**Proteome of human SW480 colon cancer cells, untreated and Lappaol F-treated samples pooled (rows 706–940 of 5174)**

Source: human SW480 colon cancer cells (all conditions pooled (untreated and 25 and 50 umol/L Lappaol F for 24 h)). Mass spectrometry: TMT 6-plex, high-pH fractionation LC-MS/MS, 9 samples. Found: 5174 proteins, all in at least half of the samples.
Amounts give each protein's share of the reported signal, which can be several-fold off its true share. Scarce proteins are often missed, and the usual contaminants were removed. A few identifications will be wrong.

| Gene | Name | Share (%) |
| --- | --- | --- |
| DEK | Protein DEK | 0.036 |
| NUP205 | Nuclear pore complex protein Nup205 | 0.036 |
| ANP32A | Acidic leucine-rich nuclear phosphoprotein 32 family member A | 0.036 |
| GNL3 | Guanine nucleotide-binding protein-like 3 | 0.036 |
| PCM1 | Pericentriolar material 1 protein | 0.036 |
| RECQL | ATP-dependent DNA helicase Q1 | 0.035 |
| DAP3 | Small ribosomal subunit protein mS29 | 0.035 |
| UFL1 | E3 UFM1-protein ligase 1 | 0.035 |
| PITPNB | Phosphatidylinositol transfer protein beta isoform | 0.035 |
| ARHGAP18 | Rho GTPase-activating protein 18 | 0.035 |
| GSTP1 | Glutathione S-transferase P | 0.035 |
| LRRC59 | Leucine-rich repeat-containing protein 59 | 0.035 |
| EIF3H | Eukaryotic translation initiation factor 3 subunit H | 0.035 |
| EIF1AX/EIF1AY | Eukaryotic translation initiation factor 1A, X-chromosomal | 0.035 |
| API5 | Apoptosis inhibitor 5 | 0.035 |
| POLR2A | DNA-directed RNA polymerase II subunit RPB1 | 0.035 |
| MAT2A | S-adenosylmethionine synthase isoform type-2 | 0.035 |
| JPT1 | Jupiter microtubule associated homolog 1 | 0.035 |
| PNPT1 | Polyribonucleotide nucleotidyltransferase 1, mitochondrial | 0.035 |
| IK | Protein Red | 0.035 |
| UHRF1 | E3 ubiquitin-protein ligase UHRF1 | 0.035 |
| FKBP5 | Peptidyl-prolyl cis-trans isomerase FKBP5 | 0.035 |
| RBM12 | RNA-binding protein 12 | 0.035 |
| ILK | Scaffold protein ILK | 0.035 |
| HMGA1 | High mobility group protein HMG-I/HMG-Y | 0.035 |
| CAPN1 | Calpain-1 catalytic subunit | 0.035 |
| OGDH | 2-oxoglutarate dehydrogenase complex component E1 | 0.035 |
| EIF5 | Eukaryotic translation initiation factor 5 | 0.035 |
| TRMT10C | tRNA methyltransferase 10 homolog C | 0.034 |
| FAF2 | FAS-associated factor 2 | 0.034 |
| EWSR1 | RNA-binding protein EWS | 0.034 |
| CDK11B | Cyclin-dependent kinase 11B | 0.034 |
| FKBP3 | Peptidyl-prolyl cis-trans isomerase FKBP3 | 0.034 |
| RPS5 | Small ribosomal subunit protein uS7 | 0.034 |
| MARS1 | Methionine--tRNA ligase, cytoplasmic | 0.034 |
| NUP153 | Nuclear pore complex protein Nup153 | 0.034 |
| RPS13 | Small ribosomal subunit protein uS15 | 0.034 |
| PRKAR1A | cAMP-dependent protein kinase type I-alpha regulatory subunit | 0.034 |
| PPAT | Amidophosphoribosyltransferase | 0.034 |
| SAE1 | SUMO-activating enzyme subunit 1 | 0.034 |
| CIAPIN1 | Anamorsin | 0.034 |
| PRRC2A | Protein PRRC2A | 0.034 |
| UTP18 | U3 small nucleolar RNA-associated protein 18 homolog | 0.034 |
| ELOC | Elongin-C | 0.034 |
| NUP155 | Nuclear pore complex protein Nup155 | 0.034 |
| U2AF1/U2AF1L4 | Splicing factor U2AF 35 kDa subunit | 0.034 |
| HADHB | Trifunctional enzyme subunit beta, mitochondrial | 0.034 |
| PLCB3 | 1-phosphatidylinositol 4,5-bisphosphate phosphodiesterase beta-3 | 0.034 |
| KHDRBS1 | KH domain-containing, RNA-binding, signal transduction-associated protein 1 | 0.034 |
| EIF2A | Eukaryotic translation initiation factor 2A | 0.034 |
| VAPA | Vesicle-associated membrane protein-associated protein A | 0.034 |
| SAMHD1 | Deoxynucleoside triphosphate triphosphohydrolase SAMHD1 | 0.034 |
| SRSF7 | Serine/arginine-rich splicing factor 7 | 0.034 |
| IMPA1 | Inositol monophosphatase 1 | 0.034 |
| KDM3B | Lysine-specific demethylase 3B | 0.034 |
| SERPINB9 | Serpin B9 | 0.034 |
| SORD | Sorbitol dehydrogenase | 0.034 |
| ASPH | Aspartyl/asparaginyl beta-hydroxylase | 0.034 |
| RPL37 | Large ribosomal subunit protein eL37 | 0.034 |
| PFAS | Phosphoribosylformylglycinamidine synthase | 0.033 |
| ALYREF | THO complex subunit 4 | 0.033 |
| MRPS9 | Small ribosomal subunit protein uS9m | 0.033 |
| DSTN | Destrin | 0.033 |
| DKC1 | H/ACA ribonucleoprotein complex subunit DKC1 | 0.033 |
| EDC4 | Enhancer of mRNA-decapping protein 4 | 0.033 |
| CUL3 | Cullin-3 | 0.033 |
| RAB18 | Ras-related protein Rab-18 | 0.033 |
| RPS15A | Small ribosomal subunit protein uS8 | 0.033 |
| ACO2 | Aconitate hydratase, mitochondrial | 0.033 |
| ROCK2 | Rho-associated protein kinase 2 | 0.033 |
| NUP133 | Nuclear pore complex protein Nup133 | 0.033 |
| SNX6 | Sorting nexin-6 | 0.033 |
| ZC3HAV1 | Zinc finger CCCH-type antiviral protein 1 | 0.033 |
| NDUFS3 | NADH dehydrogenase [ubiquinone] iron-sulfur protein 3, mitochondrial | 0.033 |
| CUL1 | Cullin-1 | 0.033 |
| DCTN2 | Dynactin subunit 2 | 0.033 |
| RPS6KA1 | Ribosomal protein S6 kinase alpha-1 | 0.033 |
| SCFD1 | Sec1 family domain-containing protein 1 | 0.033 |
| PAPOLA | Poly(A) polymerase alpha | 0.033 |
| RPL17 | Large ribosomal subunit protein uL22 | 0.033 |
| APEX1 | DNA repair nuclease/redox regulator APEX1 | 0.033 |
| ATP5PO | ATP synthase peripheral stalk subunit OSCP, mitochondrial | 0.033 |
| MTDH | Protein LYRIC | 0.033 |
| OLA1 | Obg-like ATPase 1 | 0.033 |
| MRPL39 | Large ribosomal subunit protein mL39 | 0.033 |
| ACO1 | Cytoplasmic aconitate hydratase | 0.033 |
| NMT1 | Glycylpeptide N-tetradecanoyltransferase 1 | 0.033 |
| TTLL12 | Tubulin--tyrosine ligase-like protein 12 | 0.033 |
| GAPVD1 | GTPase-activating protein and VPS9 domain-containing protein 1 | 0.033 |
| CAPZB | F-actin-capping protein subunit beta | 0.032 |
| SUCLA2 | Succinate--CoA ligase [ADP-forming] subunit beta, mitochondrial | 0.032 |
| SRPRA | Signal recognition particle receptor subunit alpha | 0.032 |
| HIP1R | Huntingtin-interacting protein 1-related protein | 0.032 |
| PTPN11 | Tyrosine-protein phosphatase non-receptor type 11 | 0.032 |
| FAM3C | Protein FAM3C | 0.032 |
| GLS | Glutaminase kidney isoform, mitochondrial | 0.032 |
| DYNC1LI1 | Cytoplasmic dynein 1 light intermediate chain 1 | 0.032 |
| ECH1 | Delta(3,5)-Delta(2,4)-dienoyl-CoA isomerase, mitochondrial | 0.032 |
| AGL | Glycogen debranching enzyme | 0.032 |
| MYH14 | Myosin-14 | 0.032 |
| RBM26 | RNA-binding protein 26 | 0.032 |
| SF3A3 | Splicing factor 3A subunit 3 | 0.032 |
| RPL8 | Large ribosomal subunit protein uL2 | 0.032 |
| POLR2B | DNA-directed RNA polymerase II subunit RPB2 | 0.032 |
| MRPS22 | Small ribosomal subunit protein mS22 | 0.032 |
| ERO1A | ERO1-like protein alpha | 0.032 |
| PPP5C | Serine/threonine-protein phosphatase 5 | 0.032 |
| RTCB | RNA-splicing ligase RtcB homolog | 0.032 |
| SMARCA4 | SWI/SNF-related matrix-associated actin-dependent regulator of chromatin subfamily A member 4 | 0.032 |
| RPL28 | Large ribosomal subunit protein eL28 | 0.032 |
| CLTA | Clathrin light chain A | 0.032 |
| STT3A | Dolichyl-diphosphooligosaccharide--protein glycosyltransferase subunit STT3A | 0.032 |
| GSN | Gelsolin | 0.032 |
| DRG1 | Developmentally-regulated GTP-binding protein 1 | 0.032 |
| PTGES2 | Prostaglandin E synthase 2 | 0.032 |
| MAPRE1 | Microtubule-associated protein RP/EB family member 1 | 0.032 |
| RPL15 | Large ribosomal subunit protein eL15 | 0.032 |
| USP9X | Ubiquitin carboxyl-terminal hydrolase 9X | 0.032 |
| MSH6 | DNA mismatch repair protein Msh6 | 0.032 |
| FDFT1 | Squalene synthase | 0.032 |
| CAST | Calpastatin | 0.032 |
| UTP14A | U3 small nucleolar RNA-associated protein 14 homolog A | 0.032 |
| SF1 | Splicing factor 1 | 0.031 |
| HNRNPF | Heterogeneous nuclear ribonucleoprotein F | 0.031 |
| SH3GL1 | Endophilin-A2 | 0.031 |
| PABPC4 | Polyadenylate-binding protein 4 | 0.031 |
| RBM10 | RNA-binding protein 10 | 0.031 |
| TOP2B | DNA topoisomerase 2-beta | 0.031 |
| PPIF | Peptidyl-prolyl cis-trans isomerase F, mitochondrial | 0.031 |
| MANF | Mesencephalic astrocyte-derived neurotrophic factor | 0.031 |
| TSR1 | Pre-rRNA-processing protein TSR1 homolog | 0.031 |
| UBTF | Nucleolar transcription factor 1 | 0.031 |
| PYCR1 | Pyrroline-5-carboxylate reductase 1, mitochondrial | 0.031 |
| TBCA | Tubulin-specific chaperone A | 0.031 |
| TRIM25 | E3 ubiquitin/ISG15 ligase TRIM25 | 0.031 |
| KLC2 | Kinesin light chain 2 | 0.031 |
| MDC1 | Mediator of DNA damage checkpoint protein 1 | 0.031 |
| CHAMP1 | Chromosome alignment-maintaining phosphoprotein 1 | 0.031 |
| GSTK1 | Glutathione S-transferase kappa 1 | 0.031 |
| GSTO1 | Glutathione S-transferase omega-1 | 0.031 |
| DIS3 | Exosome complex exonuclease RRP44 | 0.031 |
| HLA-A | HLA class I histocompatibility antigen, A alpha chain | 0.031 |
| BPTF | Nucleosome-remodeling factor subunit BPTF | 0.031 |
| GAA | Lysosomal alpha-glucosidase | 0.031 |
| HNRNPLL | Heterogeneous nuclear ribonucleoprotein L-like | 0.031 |
| DOCK7 | Dedicator of cytokinesis protein 7 | 0.031 |
| ECHDC1 | Ethylmalonyl-CoA decarboxylase | 0.031 |
| HNRNPA0 | Heterogeneous nuclear ribonucleoprotein A0 | 0.031 |
| TPP2 | Tripeptidyl-peptidase 2 | 0.031 |
| XPNPEP1 | Xaa-Pro aminopeptidase 1 | 0.031 |
| EIF3F | Eukaryotic translation initiation factor 3 subunit F | 0.03 |
| SEC24C | Protein transport protein Sec24C | 0.03 |
| DCAF13 | DDB1- and CUL4-associated factor 13 | 0.03 |
| LUC7L3 | Luc7-like protein 3 | 0.03 |
| RAB2A | Ras-related protein Rab-2A | 0.03 |
| PLXNB2 | Plexin-B2 | 0.03 |
| ATXN10 | Ataxin-10 | 0.03 |
| RAP1B/RAP1BL | Ras-related protein Rap-1b | 0.03 |
| PLS3 | Plastin-3 | 0.03 |
| USP15 | Ubiquitin carboxyl-terminal hydrolase 15 | 0.03 |
| CYFIP1/CYFIP2 | Cytoplasmic FMR1-interacting protein 1 | 0.03 |
| RPL27 | Large ribosomal subunit protein eL27 | 0.03 |
| ALDOC | Fructose-bisphosphate aldolase C | 0.03 |
| TRIM72 | Tripartite motif-containing protein 72 | 0.03 |
| POP1 | Ribonucleases P/MRP protein subunit POP1 | 0.03 |
| CYRIB | CYFIP-related Rac1 interactor B | 0.03 |
| SMARCC1 | SWI/SNF complex subunit SMARCC1 | 0.03 |
| RBM17 | Splicing factor 45 | 0.03 |
| CDC42 | Cell division control protein 42 homolog | 0.03 |
| AK3 | GTP:AMP phosphotransferase AK3, mitochondrial | 0.03 |
| CNDP2 | Cytosolic non-specific dipeptidase | 0.03 |
| VAT1 | Synaptic vesicle membrane protein VAT-1 homolog | 0.03 |
| NOSIP | Nitric oxide synthase-interacting protein | 0.03 |
| MAGEB2 | Melanoma-associated antigen B2 | 0.03 |
| DDX24 | ATP-dependent RNA helicase DDX24 | 0.03 |
| ISYNA1 | Inositol-3-phosphate synthase 1 | 0.03 |
| NCKAP1 | Nck-associated protein 1 | 0.03 |
| ANKRD17 | Ankyrin repeat domain-containing protein 17 | 0.03 |
| MSH2 | DNA mismatch repair protein Msh2 | 0.03 |
| SUPT5H | Transcription elongation factor SPT5 | 0.029 |
| BAG2 | BAG family molecular chaperone regulator 2 | 0.029 |
| EIF3J | Eukaryotic translation initiation factor 3 subunit J | 0.029 |
| ABCF3 | ATP-binding cassette sub-family F member 3 | 0.029 |
| UFD1 | Ubiquitin recognition factor in ER-associated degradation protein 1 | 0.029 |
| CRABP2 | Cellular retinoic acid-binding protein 2 | 0.029 |
| GDI1 | Rab GDP dissociation inhibitor alpha | 0.029 |
| BCLAF1 | Bcl-2-associated transcription factor 1 | 0.029 |
| TSNAX | Translin-associated protein X | 0.029 |
| PMPCA | Mitochondrial-processing peptidase subunit alpha | 0.029 |
| ACOT7 | Cytosolic acyl coenzyme A thioester hydrolase | 0.029 |
| CNBP | CCHC-type zinc finger nucleic acid binding protein | 0.029 |
| IGF2BP2 | Insulin-like growth factor 2 mRNA-binding protein 2 | 0.029 |
| UBE3A | Ubiquitin-protein ligase E3A | 0.029 |
| ME1 | NADP-dependent malic enzyme | 0.029 |
| PKN2 | Serine/threonine-protein kinase N2 | 0.029 |
| DHX29 | ATP-dependent RNA helicase DHX29 | 0.029 |
| SRSF9 | Serine/arginine-rich splicing factor 9 | 0.029 |
| DLAT | Dihydrolipoyllysine-residue acetyltransferase component of pyruvate dehydrogenase complex, mitochondrial | 0.029 |
| ADSL | Adenylosuccinate lyase | 0.029 |
| PRMT5 | Protein arginine N-methyltransferase 5 | 0.029 |
| TOP2A | DNA topoisomerase 2-alpha | 0.029 |
| STK24 | Serine/threonine-protein kinase 24 | 0.029 |
| YWHAB | 14-3-3 protein beta/alpha | 0.029 |
| RPS7 | Small ribosomal subunit protein eS7 | 0.029 |
| ZNF638 | Zinc finger protein 638 | 0.029 |
| DDX6 | Probable ATP-dependent RNA helicase DDX6 | 0.029 |
| RBM22 | Pre-mRNA-splicing factor RBM22 | 0.029 |
| TOMM40 | Mitochondrial import receptor subunit TOM40 homolog | 0.029 |
| RFC2 | Replication factor C subunit 2 | 0.029 |
| ATP6V1A | V-type proton ATPase catalytic subunit A | 0.029 |
| LSG1 | Large subunit GTPase 1 homolog | 0.029 |
| CTCF | Transcriptional repressor CTCF | 0.028 |
| MIA3 | Transport and Golgi organization protein 1 homolog | 0.028 |
| KRR1 | KRR1 small subunit processome component homolog | 0.028 |
| CLPX | ATP-dependent clpX-like chaperone, mitochondrial | 0.028 |
| DDX54 | ATP-dependent RNA helicase DDX54 | 0.028 |
| PSMA5 | Proteasome subunit alpha type-5 | 0.028 |
| RO60 | RNA-binding protein RO60 | 0.028 |
| AP2A2 | AP-2 complex subunit alpha-2 | 0.028 |
| NUDT21 | Cleavage and polyadenylation specificity factor subunit 5 | 0.028 |
| CTBP2 | C-terminal-binding protein 2 | 0.028 |
| SNRPD3 | Small nuclear ribonucleoprotein Sm D3 | 0.028 |
| GRSF1 | G-rich sequence factor 1 | 0.028 |
| EIF5A/EIF5A2/EIF5AL1 | Eukaryotic translation initiation factor 5A-1 | 0.028 |
| UBA2 | SUMO-activating enzyme subunit 2 | 0.028 |
| BAG6 | Large proline-rich protein BAG6 | 0.028 |
| IPO7 | Importin-7 | 0.028 |
| AFG2A | ATPase family gene 2 protein homolog A | 0.028 |
| PSMA7 | Proteasome subunit alpha type-7 | 0.028 |
| NAMPT | Nicotinamide phosphoribosyltransferase | 0.028 |
| TBL3 | Transducin beta-like protein 3 | 0.028 |
| GAK | Cyclin-G-associated kinase | 0.028 |
| UBE2V2 | Ubiquitin-conjugating enzyme E2 variant 2 | 0.028 |
| NUP214 | Nuclear pore complex protein Nup214 | 0.028 |
| NT5DC1 | 5'-nucleotidase domain-containing protein 1 | 0.028 |